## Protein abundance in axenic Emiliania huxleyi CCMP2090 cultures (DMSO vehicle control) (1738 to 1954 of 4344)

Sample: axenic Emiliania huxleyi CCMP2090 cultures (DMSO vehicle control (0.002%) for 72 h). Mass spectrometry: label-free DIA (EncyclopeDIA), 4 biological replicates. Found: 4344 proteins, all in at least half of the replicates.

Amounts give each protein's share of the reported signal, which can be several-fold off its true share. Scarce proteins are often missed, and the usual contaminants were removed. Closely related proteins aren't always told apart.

EMIHUDRAFT_421474 – Uncharacterized protein: 49 ppm
EMIHUDRAFT_462889 – COP9 signalosome complex subunit 2: 49 ppm
EMIHUDRAFT_198939 – EF-hand domain-containing protein: 49 ppm
EMIHUDRAFT_356209 – ER lumen protein-retaining receptor: 49 ppm
EMIHUDRAFT_470629 – Myosin motor domain-containing protein: 49 ppm
EMIHUDRAFT_467625 – Uncharacterized protein: 49 ppm
A0A0D3KTI5 – CobW/HypB/UreG nucleotide-binding domain-containing protein: 49 ppm
rpoC2 – DNA-directed RNA polymerase subunit beta'': 49 ppm
EMIHUDRAFT_440664 – Dihydrolipoamide acetyltransferase: 49 ppm
EMIHUDRAFT_222979 – Uncharacterized protein: 49 ppm
EMIHUDRAFT_434185 – Uncharacterized protein: 49 ppm
EMIHUDRAFT_103765 – Uncharacterized protein: 49 ppm
EMIHUDRAFT_362303 – Peptidase A1 domain-containing protein: 49 ppm
rpl14 – Large ribosomal subunit protein uL14c: 49 ppm
EMIHUDRAFT_468865 – Calmodulin: 49 ppm
EMIHUDRAFT_244101 – Uncharacterized protein: 48 ppm
EMIHUDRAFT_437491 – N-acetylneuraminate lyase: 48 ppm
A0A0D3J0K7 – DUF2061 domain-containing protein: 48 ppm
EMIHUDRAFT_439923 – HTH cro/C1-type domain-containing protein: 48 ppm
EMIHUDRAFT_198547 – RRM domain-containing protein: 48 ppm
EMIHUDRAFT_229773 – Uncharacterized protein: 48 ppm
EMIHUDRAFT_468503 – Fe2OG dioxygenase domain-containing protein: 48 ppm
EMIHUDRAFT_441325 – Uncharacterized protein: 48 ppm
EMIHUDRAFT_462855 – DUF4440 domain-containing protein: 48 ppm
EMIHUDRAFT_454849 – Peptidyl-prolyl cis-trans isomerase: 48 ppm
EMIHUDRAFT_240091 – NAD(P)-binding domain-containing protein: 48 ppm
EMIHUDRAFT_114012 – Uncharacterized protein: 48 ppm
EMIHUDRAFT_453035 – FAD dependent oxidoreductase domain-containing protein: 48 ppm
EHUX00137_LOCUS36703 – Uncharacterized protein: 48 ppm
A0A0D3I4D1 – aspartate--tRNA ligase: 48 ppm
EMIHUDRAFT_465622 – CBM20 domain-containing protein: 48 ppm
EMIHUDRAFT_232006 – Serine/threonine specific protein phosphatases domain-containing protein: 48 ppm
EMIHUDRAFT_433295 – PX domain-containing protein: 48 ppm
EMIHUDRAFT_359096 – NOSIC domain-containing protein: 48 ppm
EMIHUDRAFT_212464 – Uncharacterized protein: 48 ppm
EMIHUDRAFT_457430 – Protein kinase domain-containing protein: 47 ppm
EMIHUDRAFT_441511 – GCK domain-containing protein: 47 ppm
EMIHUDRAFT_98651 – Amino acid transporter transmembrane domain-containing protein: 47 ppm
EMIHUDRAFT_57979 – peptidylprolyl isomerase: 47 ppm
EMIHUDRAFT_461963 – Dolichol-phosphate mannosyltransferase subunit 1: 47 ppm
EMIHUDRAFT_242945 – Uncharacterized protein: 47 ppm
EMIHUDRAFT_208147 – Chromo domain-containing protein: 47 ppm
EMIHUDRAFT_235994 – Regulator of microtubule dynamics protein 1: 47 ppm
EMIHUDRAFT_196534 – PPIase cyclophilin-type domain-containing protein: 47 ppm
EMIHUDRAFT_451710 – Plastid lipid-associated protein/fibrillin conserved domain-containing protein: 47 ppm
EMIHUDRAFT_443989 – Phosphoglycerate mutase: 47 ppm
EMIHUDRAFT_466608 – ABC1 atypical kinase-like domain-containing protein: 47 ppm
EMIHUDRAFT_252231 – Uncharacterized protein: 47 ppm
EMIHUDRAFT_440358 – CHK kinase-like domain-containing protein: 46 ppm
EMIHUDRAFT_415931 – Uncharacterized protein: 46 ppm
EMIHUDRAFT_451093 – ATPase family associated with various cellular activities: 46 ppm
ARL1 – ARL1, ARF-like GTPase: 46 ppm
EMIHUDRAFT_118329 – Uncharacterized protein: 46 ppm
EMIHUDRAFT_432696 – Polyprenyl synthetase: 46 ppm
EMIHUDRAFT_119154 – Peptide-methionine (S)-S-oxide reductase: 46 ppm
Rab8 – Rab8, rab family GTPase: 46 ppm
EMIHUDRAFT_450612 – Uncharacterized protein: 46 ppm
EMIHUDRAFT_194798 – SbsA Ig-like domain-containing protein: 46 ppm
EMIHUDRAFT_433441 – Alpha-galactosidase: 46 ppm
EMIHUDRAFT_469024 – Uncharacterized protein: 45 ppm
SRPRB – Signal recognition particle receptor subunit beta: 45 ppm
EMIHUDRAFT_430497 – E3 ubiquitin ligase: 45 ppm
EMIHUDRAFT_463715 – Uncharacterized protein: 45 ppm
EMIHUDRAFT_434557 – Uncharacterized protein: 45 ppm
EMIHUDRAFT_437068 – PA domain-containing protein: 45 ppm
EMIHUDRAFT_456063 – Uncharacterized protein: 45 ppm
EMIHUDRAFT_313572 – K Homology domain-containing protein: 45 ppm
EMIHUDRAFT_243857 – Uncharacterized protein: 45 ppm
EMIHUDRAFT_450265 – Uncharacterized protein: 45 ppm
EMIHUDRAFT_439489 – Uncharacterized protein: 45 ppm
EMIHUDRAFT_439379 – Uncharacterized protein: 45 ppm
EMIHUDRAFT_455478 – CCT-beta: 45 ppm
EMIHUDRAFT_434946 – Heat shock protein 70: 45 ppm
EMIHUDRAFT_434376 – Uncharacterized protein: 45 ppm
EMIHUDRAFT_460000 – FHA domain-containing protein: 45 ppm
EMIHUDRAFT_202725 – Uncharacterized protein: 45 ppm
EMIHUDRAFT_445986 – Uncharacterized protein: 45 ppm
EMIHUDRAFT_450910 – methylcrotonoyl-CoA carboxylase: 45 ppm
EMIHUDRAFT_233694 – Uncharacterized protein: 45 ppm
EMIHUDRAFT_439283 – Uncharacterized protein: 45 ppm
EMIHUDRAFT_631960 – Uncharacterized protein: 45 ppm
EMIHUDRAFT_217295 – Uncharacterized protein: 44 ppm
EMIHUDRAFT_438294 – Myb-like domain-containing protein: 44 ppm
EMIHUDRAFT_443287 – BSD domain-containing protein: 44 ppm
EMIHUDRAFT_433216 – HECT domain-containing protein: 44 ppm
EMIHUDRAFT_444084 – Fatty acid desaturase domain-containing protein: 44 ppm
LSM8 – U6 snRNA-associated Sm-like protein LSm8: 44 ppm
EMIHUDRAFT_207972 – AMP-dependent synthetase/ligase domain-containing protein: 44 ppm
EMIHUDRAFT_450238 – GST C-terminal domain-containing protein: 44 ppm
EMIHUDRAFT_434233 – Uncharacterized protein: 44 ppm
LSM1 – U6 snRNA-associated Sm-like protein LSm1: 44 ppm
EMIHUDRAFT_420385 – Uncharacterized protein: 44 ppm
EMIHUDRAFT_466797 – Uncharacterized protein: 44 ppm
EMIHUDRAFT_205479 – Cyclophilin type peptidyl-prolyl cis-trans isomerase: 44 ppm
EMIHUDRAFT_456079 – Protein CreA: 44 ppm
EMIHUDRAFT_469383 – dolichyl-diphosphooligosaccharide--protein glycotransferase: 44 ppm
EMIHUDRAFT_414699 – Eukaryotic translation initiation factor 4E: 44 ppm
EMIHUDRAFT_454400 – Peptidyl-prolyl cis-trans isomerase: 44 ppm
EMIHUDRAFT_352461 – RRM domain-containing protein: 44 ppm
EMIHUDRAFT_443602 – Uncharacterized protein: 43 ppm
EMIHUDRAFT_439540 – Inosine triphosphate pyrophosphatase: 43 ppm
EMIHUDRAFT_238644 – TraB family protein: 43 ppm
EMIHUDRAFT_112218 – Uncharacterized protein: 43 ppm
EMIHUDRAFT_318009 – Tubulin alpha chain: 43 ppm
EMIHUDRAFT_419201 – Vacuolar protein sorting-associated protein 29: 43 ppm
EMIHUDRAFT_430456 – NDUFA5/B13 subunit of NADH:ubiquinone oxidoreductase: 43 ppm
EMIHUDRAFT_428621 – AAA+ ATPase domain-containing protein: 43 ppm
EMIHUDRAFT_197288 – Uncharacterized protein: 43 ppm
EMIHUDRAFT_56011 – methenyltetrahydrofolate cyclohydrolase: 43 ppm
EMIHUDRAFT_459379 – Proteasome subunit beta: 43 ppm
EMIHUDRAFT_437944 – FAD-binding PCMH-type domain-containing protein: 43 ppm
EMIHUDRAFT_349998 – Uncharacterized protein: 43 ppm
EMIHUDRAFT_370338 – STI1 domain-containing protein: 43 ppm
EMIHUDRAFT_222253 – ABC1 atypical kinase-like domain-containing protein: 42 ppm
EMIHUDRAFT_464698 – histidine kinase: 42 ppm
EMIHUDRAFT_211632 – Cytochrome c oxidase subunit VIa: 42 ppm
EMIHUDRAFT_198218 – Glycosyl transferase family 28 C-terminal domain-containing protein: 42 ppm
EMIHUDRAFT_466998 – tyrosine--tRNA ligase: 42 ppm
EMIHUDRAFT_210724 – Uncharacterized protein: 42 ppm
EMIHUDRAFT_74134 – CobW C-terminal domain-containing protein: 42 ppm
EMIHUDRAFT_208069 – Uncharacterized protein: 42 ppm
EMIHUDRAFT_469450 – mannitol 2-dehydrogenase: 42 ppm
GTR1-1 – GTR1, GTR/RAG family GTPase: 42 ppm
EMIHUDRAFT_437003 – Mitochondrial pyruvate carrier: 42 ppm
EMIHUDRAFT_450507 – Chromo domain-containing protein: 42 ppm
EMIHUDRAFT_102838 – Gfo/Idh/MocA-like oxidoreductase N-terminal domain-containing protein: 42 ppm
EMIHUDRAFT_457294 – RNA helicase: 42 ppm
EMIHUDRAFT_442986 – ABC transporter domain-containing protein: 42 ppm
EMIHUDRAFT_450611 – Uncharacterized protein: 42 ppm
EMIHUDRAFT_235206 – Uncharacterized protein: 42 ppm
EMIHUDRAFT_249897 – Mitochondrial fission process protein 1: 42 ppm
EMIHUDRAFT_106538 – Uncharacterized protein: 42 ppm
EMIHUDRAFT_69772 – Protein kinase domain-containing protein: 42 ppm
EMIHUDRAFT_452228 – CBS domain-containing protein: 42 ppm
EMIHUDRAFT_440223 – Uncharacterized protein: 42 ppm
EMIHUDRAFT_456910 – Carboxylic ester hydrolase: 42 ppm
EMIHUDRAFT_452167 – Uncharacterized protein: 42 ppm
EMIHUDRAFT_233069 – WW domain-containing protein: 42 ppm
EMIHUDRAFT_114501 – peptidylprolyl isomerase: 42 ppm
EMIHUDRAFT_97896 – FAT domain-containing protein: 41 ppm
EMIHUDRAFT_432277 – Uncharacterized protein: 41 ppm
EMIHUDRAFT_469671 – Uncharacterized protein: 41 ppm
EMIHUDRAFT_61042 – Coproporphyrinogen oxidase: 41 ppm
EMIHUDRAFT_442764 – SBPase: 41 ppm
EMIHUDRAFT_42711 – Uncharacterized protein: 41 ppm
EMIHUDRAFT_196702 – THO complex subunit 7: 41 ppm
EMIHUDRAFT_95701 – SAP domain-containing protein: 41 ppm
EMIHUDRAFT_360234 – Splicing factor subunit: 41 ppm
EMIHUDRAFT_462652 – PCI domain-containing protein: 41 ppm
EMIHUDRAFT_96729 – CobW/HypB/UreG nucleotide-binding domain-containing protein: 41 ppm
EMIHUDRAFT_438180 – Carbohydrate kinase PfkB domain-containing protein: 41 ppm
EMIHUDRAFT_40952 – Suppressor of forked domain-containing protein: 41 ppm
EMIHUDRAFT_461998 – Endonuclease/exonuclease/phosphatase domain-containing protein: 41 ppm
EMIHUDRAFT_245334 – Uncharacterized protein: 41 ppm
EMIHUDRAFT_223680 – Protein kinase domain-containing protein: 41 ppm
EMIHUDRAFT_256794 – Uncharacterized protein: 41 ppm
EMIHUDRAFT_449868 – Uncharacterized protein: 41 ppm
EMIHUDRAFT_47430 – Histone deacetylase complex subunit SAP18: 41 ppm
secY – Protein translocase subunit SecY: 40 ppm
EMIHUDRAFT_423009 – Peptidase S49 domain-containing protein: 40 ppm
EMIHUDRAFT_466525 – Dipeptidase: 40 ppm
EMIHUDRAFT_462197 – E3 ubiquitin protein ligase: 40 ppm
VPS24 – Vacuolar protein sorting protein 24: 40 ppm
EMIHUDRAFT_309009 – NADH dehydrogenase [ubiquinone] 1 beta subcomplex subunit 7: 40 ppm
EMIHUDRAFT_417393 – cysteine desulfurase: 40 ppm
EMIHUDRAFT_462164 – Proteasome alpha-type subunits domain-containing protein: 40 ppm
EMIHUDRAFT_425739 – Elongin-C: 40 ppm
EMIHUDRAFT_253874 – AMP-dependent synthetase/ligase domain-containing protein: 40 ppm
EMIHUDRAFT_255975 – Uncharacterized protein: 40 ppm
EMIHUDRAFT_354643 – Inosine/uridine-preferring nucleoside hydrolase domain-containing protein: 40 ppm
EMIHUDRAFT_429671 – E2 ubiquitin-conjugating enzyme: 40 ppm
EMIHUDRAFT_59173 – Multifunctional methyltransferase subunit TRM112-like protein: 40 ppm
EMIHUDRAFT_223981 – Uncharacterized protein: 40 ppm
EMIHUDRAFT_103684 – Uncharacterized protein: 40 ppm
SEC13 – Secretory protein 13: 39 ppm
EMIHUDRAFT_442975 – Uncharacterized protein: 39 ppm
EMIHUDRAFT_203618 – (S)-ureidoglycine aminohydrolase cupin domain-containing protein: 39 ppm
EMIHUDRAFT_51701 – Nucleolar GTP-binding protein 2: 39 ppm
EMIHUDRAFT_444397 – Uncharacterized protein: 39 ppm
EMIHUDRAFT_465024 – Uncharacterized protein: 39 ppm
EMIHUDRAFT_356893 – Uncharacterized protein: 39 ppm
EMIHUDRAFT_454391 – TLC domain-containing protein: 39 ppm
EMIHUDRAFT_240405 – Uncharacterized protein: 39 ppm
EMIHUDRAFT_451787 – Membrane transport protein MMPL domain-containing protein: 39 ppm
EMIHUDRAFT_464453 – Uncharacterized protein: 39 ppm
EMIHUDRAFT_234642 – Methyltransferase type 11 domain-containing protein: 39 ppm
EMIHUDRAFT_58160 – Deoxyuridine 5'-triphosphate nucleotidohydrolase: 39 ppm
EMIHUDRAFT_221303 – Uncharacterized protein: 39 ppm
EMIHUDRAFT_120521 – Uncharacterized protein: 39 ppm
EMIHUDRAFT_464856 – Vps53-like protein: 39 ppm
EMIHUDRAFT_452591 – tRNA-uridine aminocarboxypropyltransferase: 39 ppm
EMIHUDRAFT_631881 – Arf-GAP domain-containing protein: 39 ppm
EMIHUDRAFT_247148 – Uncharacterized protein: 39 ppm
EMIHUDRAFT_461074 – Insulin degrading metallo proteinase: 39 ppm
EMIHUDRAFT_209761 – Mitochondrial import inner membrane translocase subunit: 39 ppm
EMIHUDRAFT_434899 – Uncharacterized protein: 38 ppm
EMIHUDRAFT_457885 – FHA domain-containing protein: 38 ppm
EMIHUDRAFT_433277 – Uncharacterized protein: 38 ppm
EMIHUDRAFT_468247 – AB hydrolase-1 domain-containing protein: 38 ppm
EMIHUDRAFT_468282 – NADPH--hemoprotein reductase: 38 ppm
EMIHUDRAFT_74645 – Thioredoxin H-type: 38 ppm
EMIHUDRAFT_64857 – Peptidyl-prolyl cis-trans isomerase: 38 ppm
EMIHUDRAFT_420859 – RRM domain-containing protein: 38 ppm
EMIHUDRAFT_417644 – Alanine aminotransferase: 38 ppm
EMIHUDRAFT_437595 – Proline aminopeptidase: 38 ppm
EMIHUDRAFT_439471 – SOUL heme-binding protein: 38 ppm
EMIHUDRAFT_455860 – CBS domain-containing protein: 38 ppm
EMIHUDRAFT_202829 – Uncharacterized protein: 38 ppm
EMIHUDRAFT_464301 – Golgi apparatus membrane protein TVP15: 38 ppm
EMIHUDRAFT_243454 – Fe-S metabolism associated domain-containing protein: 38 ppm
EMIHUDRAFT_416107 – hydroxymethylglutaryl-CoA lyase: 38 ppm
EMIHUDRAFT_455889 – Uncharacterized protein: 38 ppm
EMIHUDRAFT_112955 – Uncharacterized protein: 38 ppm
EMIHUDRAFT_217561 – Thioesterase domain-containing protein: 38 ppm
EMIHUDRAFT_67415 – PDZ domain-containing protein: 38 ppm
EMIHUDRAFT_55010 – Uncharacterized protein: 38 ppm
EMIHUDRAFT_453530 – NADH dehydrogenase [ubiquinone] 1 alpha subcomplex subunit 11: 38 ppm